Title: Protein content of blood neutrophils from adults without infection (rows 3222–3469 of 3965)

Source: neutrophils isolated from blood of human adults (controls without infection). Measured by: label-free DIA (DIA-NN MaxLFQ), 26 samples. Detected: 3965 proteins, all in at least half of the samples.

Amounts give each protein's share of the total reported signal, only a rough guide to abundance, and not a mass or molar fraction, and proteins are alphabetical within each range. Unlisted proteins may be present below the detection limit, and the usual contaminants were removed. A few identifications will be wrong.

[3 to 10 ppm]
gene name	protein name
AASDHPPT	L-aminoadipate-semialdehyde dehydrogenase-phosphopantetheinyl transferase
ABCB6	ATP-binding cassette sub-family B member 6
ABCF3	ATP-binding cassette sub-family F member 3
ADAM19	Disintegrin and metalloproteinase domain-containing protein 19
ADPRH	ADP-ribosylhydrolase ARH1
AGO4	Protein argonaute-4
AHCTF1	Protein ELYS
AKNA	Microtubule organization protein AKNA
ALG2	Alpha-1,3/1,6-mannosyltransferase ALG2
ANKS1A	Ankyrin repeat and SAM domain-containing protein 1A
AOC1	Diamine oxidase [copper-containing]
APOA4	Apolipoprotein A-IV
APOL2	Apolipoprotein L2
APOO	MICOS complex subunit MIC26
APOOL	MICOS complex subunit MIC27
AQR	RNA helicase aquarius
ARL11	ADP-ribosylation factor-like protein 11
ATL2	Atlastin-2
BACH1	Transcription regulator protein BACH1
BAG1	BAG family molecular chaperone regulator 1
BIRC2	Baculoviral IAP repeat-containing protein 2
BLOC1S5	Biogenesis of lysosome-related organelles complex 1 subunit 5
BTD	Biotinidase
C1RL	Complement C1r subcomponent-like protein
C2CD2L	Phospholipid transfer protein C2CD2L
C4A/C4B	Complement C4-A
CALCOCO1	Calcium-binding and coiled-coil domain-containing protein 1
CALCOCO2	Calcium-binding and coiled-coil domain-containing protein 2
CAVIN2	Caveolae-associated protein 2
CCNK	Cyclin-K
CISD1	CDGSH iron-sulfur domain-containing protein 1
CLASP1	CLIP-associating protein 1
CLASP2	CLIP-associating protein 2
CLCC1	Chloride channel CLIC-like protein 1
CLIC4	Chloride intracellular channel protein 4
CNBP	CCHC-type zinc finger nucleic acid binding protein
COMMD9	COMM domain-containing protein 9
CRELD2	Protein disulfide isomerase CRELD2
CRK	Adapter molecule crk
CTCF	Transcriptional repressor CTCF
CYP20A1	Cytochrome P450 20A1
DCAF11	DDB1- and CUL4-associated factor 11
DCAF7	DDB1- and CUL4-associated factor 7
DDX3Y	ATP-dependent RNA helicase DDX3Y
DFFA	DNA fragmentation factor subunit alpha
DGLUCY	D-glutamate cyclase, mitochondrial
DLG1	Disks large homolog 1
DNAJA3	DnaJ homolog subfamily A member 3, mitochondrial
DNAJB2	DnaJ homolog subfamily B member 2
DNMBP	Dynamin-binding protein
DPEP2	Dipeptidase 2
DPF2	Zinc finger protein ubi-d4
DTX3L	E3 ubiquitin-protein ligase DTX3L
DYNLL1	Dynein light chain 1, cytoplasmic
EEFSEC	Selenocysteine-specific elongation factor
EEPD1	Endonuclease/exonuclease/phosphatase family domain-containing protein 1
EFR3A	Protein EFR3 homolog A
EIF1AX	Eukaryotic translation initiation factor 1A, X-chromosomal
EIF2B5	Translation initiation factor eIF2B subunit epsilon
ELF1	ETS-related transcription factor Elf-1
EMC1	ER membrane protein complex subunit 1
EMC2	ER membrane protein complex subunit 2
EMC6	ER membrane protein complex subunit 6
EPN1	Epsin-1
ERGIC3	Endoplasmic reticulum-Golgi intermediate compartment protein 3
ERMAP	Erythroid membrane-associated protein
EXOSC7	Exosome complex component RRP42
F5	Coagulation factor V
F8A1	40-kDa huntingtin-associated protein
FAAH	Fatty-acid amide hydrolase 1
FAM136A	Protein FAM136A
FAM162A	Protein FAM162A
FAM50A	Protein FAM50A
FCHO1	F-BAR domain only protein 1
FHIP1B	FHF complex subunit HOOK-interacting protein 1B
FHOD1	FH1/FH2 domain-containing protein 1
FIBP	Acidic fibroblast growth factor intracellular-binding protein
FLI1	Friend leukemia integration 1 transcription factor
FN3K	Fructosamine-3-kinase
FREM3	FRAS1-related extracellular matrix protein 3
FUBP3	Far upstream element-binding protein 3
G3BP2	Ras GTPase-activating protein-binding protein 2
GALNT2	Polypeptide N-acetylgalactosaminyltransferase 2
GAPT	Protein GAPT
GLIPR1	Glioma pathogenesis-related protein 1
GP1BA	Platelet glycoprotein Ib alpha chain
GRAMD1A	Protein Aster-A
GRAP2	GRB2-related adapter protein 2
GSPT2	Eukaryotic peptide chain release factor GTP-binding subunit ERF3B
GTF2I	General transcription factor II-I
GTF3C2	General transcription factor 3C polypeptide 2
HACD3	Very-long-chain (3R)-3-hydroxyacyl-CoA dehydratase 3
HBM	Hemoglobin subunit mu
HDHD5	Haloacid dehalogenase-like hydrolase domain-containing 5
HEATR5B	HEAT repeat-containing protein 5B
HIKESHI	Protein Hikeshi
HIP1R	Huntingtin-interacting protein 1-related protein
HLA-F	HLA class I histocompatibility antigen, alpha chain F
HPX	Hemopexin
HRG	Histidine-rich glycoprotein
HTATSF1	17S U2 SnRNP complex component HTATSF1
IDUA	Alpha-L-iduronidase
INPP5K	Inositol polyphosphate 5-phosphatase K
INTS1	Integrator complex subunit 1
JAK2	Tyrosine-protein kinase JAK2
KCMF1	E3 ubiquitin-protein ligase KCMF1
KDM1A	Lysine-specific histone demethylase 1A
KDM2A	Lysine-specific demethylase 2A
KDM3B	Lysine-specific demethylase 3B
KIF21B	Kinesin-like protein KIF21B
KTN1	Kinectin
LARP7	La-related protein 7
LRCH3	DISP complex protein LRCH3
LRRK1	Leucine-rich repeat serine/threonine-protein kinase 1
MACF1	Microtubule-actin cross-linking factor 1, isoforms 1/2/3/4/5
MAN2B2	Epididymis-specific alpha-mannosidase
MAP3K5	Mitogen-activated protein kinase kinase kinase 5
MAPK13	Mitogen-activated protein kinase 13
MED25	Mediator of RNA polymerase II transcription subunit 25
MESD	LRP chaperone MESD
METAP2	Methionine aminopeptidase 2
METTL26	Methyltransferase-like 26
MFN2	Mitofusin-2
MGST3	Glutathione S-transferase 3, mitochondrial
MICU2	Calcium uptake protein 2, mitochondrial
MKNK1	MAP kinase-interacting serine/threonine-protein kinase 1
MMUT	Methylmalonyl-CoA mutase, mitochondrial
MSH2	DNA mismatch repair protein Msh2
MVB12B	Multivesicular body subunit 12B
MYL4	Myosin light chain 4
MYO5B/MYO5A	Unconventional myosin-Vb
NAA10	N-alpha-acetyltransferase 10
NAA50	N-alpha-acetyltransferase 50
NADK2	NAD kinase 2, mitochondrial
NCBP3	Nuclear cap-binding protein subunit 3
NDEL1	Nuclear distribution protein nudE-like 1
NDUFA12	NADH dehydrogenase [ubiquinone] 1 alpha subcomplex subunit 12
NDUFA7	NADH dehydrogenase [ubiquinone] 1 alpha subcomplex subunit 7
NDUFAB1	Acyl carrier protein, mitochondrial
NFKBIB	NF-kappa-B inhibitor beta
NFU1	NFU1 iron-sulfur cluster scaffold homolog, mitochondrial
NMRK1	Nicotinamide riboside kinase 1
NPL	N-acetylneuraminate lyase
NR2C2	Nuclear receptor subfamily 2 group C member 2
NTMT1	N-terminal Xaa-Pro-Lys N-methyltransferase 1
NTPCR	Cancer-related nucleoside-triphosphatase
NUP188	Nucleoporin NUP188
NXF1	Nuclear RNA export factor 1
OAS3	2'-5'-oligoadenylate synthase 3
OXER1	Oxoeicosanoid receptor 1
P2RX4	P2X purinoceptor 4
PAPSS2	Bifunctional 3'-phosphoadenosine 5'-phosphosulfate synthase 2
PARP14	Protein mono-ADP-ribosyltransferase PARP14
PARP9	Protein mono-ADP-ribosyltransferase PARP9
PATL1	Protein PAT1 homolog 1
PDHX	Pyruvate dehydrogenase protein X component, mitochondrial
PFKFB3	6-phosphofructo-2-kinase/fructose-2,6-bisphosphatase 3
PLCB3	1-phosphatidylinositol 4,5-bisphosphate phosphodiesterase beta-3
PMPCB	Mitochondrial-processing peptidase subunit beta
POFUT1	GDP-fucose protein O-fucosyltransferase 1
POGLUT3	Protein O-glucosyltransferase 3
POLDIP3	Polymerase delta-interacting protein 3
POLR2E	DNA-directed RNA polymerases I, II, and III subunit RPABC1
POLR2G	DNA-directed RNA polymerase II subunit RPB7
PPIE	Peptidyl-prolyl cis-trans isomerase E
PPP2R5D	Serine/threonine-protein phosphatase 2A 56 kDa regulatory subunit delta isoform
PPP4R3A	Serine/threonine-protein phosphatase 4 regulatory subunit 3A
PPT1	Palmitoyl-protein thioesterase 1
PRPF38B	Pre-mRNA-splicing factor 38B
PSEN1	Presenilin-1
PTDSS1	Phosphatidylserine synthase 1
PTRH2	Peptidyl-tRNA hydrolase 2, mitochondrial
PURB	Transcriptional regulator protein Pur-beta
RBBP7	Histone-binding protein RBBP7
RBM47	RNA-binding protein 47
RCOR1	REST corepressor 1
RETREG3	Reticulophagy regulator 3
RHOB	Rho-related GTP-binding protein RhoB
RNF113A	E3 ubiquitin-protein ligase RNF113A
RNF40	E3 ubiquitin-protein ligase BRE1B
RNMT	mRNA cap guanine-N(7) methyltransferase
RPL36AL	Ribosomal protein eL42-like
SAP30BP	SAP30-binding protein
SEC14L4	SEC14-like protein 4
SEH1L	Nucleoporin SEH1
SEPTIN1	Septin-1
SERINC1	Serine incorporator 1
SERPINA3	Alpha-1-antichymotrypsin
SERPINC1	Antithrombin-III
SGPL1	Sphingosine-1-phosphate lyase 1
SIKE1	Suppressor of IKBKE 1
SLC12A9	Solute carrier family 12 member 9
SLC25A1	Tricarboxylate transport protein, mitochondrial
SLC25A12	Electrogenic aspartate/glutamate antiporter SLC25A12, mitochondrial
SLC25A13	Electrogenic aspartate/glutamate antiporter SLC25A13, mitochondrial
SLC30A7	Zinc transporter 7
SLC67A1	Solute carrier family 67 member A1
SMNDC1	Survival of motor neuron-related-splicing factor 30
SNRNP40	U5 small nuclear ribonucleoprotein 40 kDa protein
SREK1	Splicing regulatory glutamine/lysine-rich protein 1
SRGAP2	SLIT-ROBO Rho GTPase-activating protein 2
SSH2	Protein phosphatase Slingshot homolog 2
SSU72	RNA polymerase II subunit A C-terminal domain phosphatase SSU72
STARD3	StAR-related lipid transfer protein 3
STAU1	Double-stranded RNA-binding protein Staufen homolog 1
SUMF2	Inactive C-alpha-formylglycine-generating enzyme 2
SURF1	Surfeit locus protein 1
TAB1	TGF-beta-activated kinase 1 and MAP3K7-binding protein 1
TAOK1	Serine/threonine-protein kinase TAO1
TBCE	Tubulin-specific chaperone E
TBCEL	Tubulin-specific chaperone cofactor E-like protein
TBL1XR1	F-box-like/WD repeat-containing protein TBL1XR1
TCEAL3	Transcription elongation factor A protein-like 3
TECPR2	Tectonin beta-propeller repeat-containing protein 2
TEX2	Testis-expressed protein 2
THEM6	Protein THEM6
THOC1	THO complex subunit 1
THOC2	THO complex subunit 2
TIMM50	Mitochondrial import inner membrane translocase subunit TIM50
TM6SF1	Transmembrane 6 superfamily member 1
TMED1	Transmembrane emp24 domain-containing protein 1
TMPPE	Transmembrane protein with metallophosphoesterase domain
TNFSF13	Tumor necrosis factor ligand superfamily member 13
TOMM22	Mitochondrial import receptor subunit TOM22 homolog
TOMM5	Mitochondrial import receptor subunit TOM5 homolog
TRA2A	Transformer-2 protein homolog alpha
TRIM22	E3 ubiquitin-protein ligase TRIM22
TRIM56	E3 ubiquitin-protein ligase TRIM56
TRMT112	Multifunctional methyltransferase subunit TRM112-like protein
TXNRD2	Thioredoxin reductase 2, mitochondrial
UBE2G2	Ubiquitin-conjugating enzyme E2 G2
UBE2L6	Ubiquitin/ISG15-conjugating enzyme E2 L6
UBQLN2	Ubiquilin-2
UBXN4	UBX domain-containing protein 4
UNC119B	Protein unc-119 homolog B
URB2	Unhealthy ribosome biogenesis protein 2 homolog
VAV3	Guanine nucleotide exchange factor VAV3
VMA22	Vacuolar ATPase assembly protein VMA22
WASHC3	WASH complex subunit 3
WDR11	WD repeat-containing protein 11
WDR7	WD repeat-containing protein 7
XPO4	Exportin-4
YY1	Transcriptional repressor protein YY1
ZBP1	Z-DNA-binding protein 1
ZC3H4	Zinc finger CCCH domain-containing protein 4
ZFYVE19	Abscission/NoCut checkpoint regulator
ZNF22	Zinc finger protein 22
ZNF787	Zinc finger protein 787